Vacuolar protein-sorting-associated protein 36 (VPS36) in Macaca fascicularis

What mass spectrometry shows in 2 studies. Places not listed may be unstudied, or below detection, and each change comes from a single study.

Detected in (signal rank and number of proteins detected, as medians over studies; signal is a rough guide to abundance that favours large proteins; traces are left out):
- liver; #2100 of 4300 (1 study)
- spinal cord; #2500 of 5200 (1 study)
- cerebral cortex; #3500 of 5300 (1 study)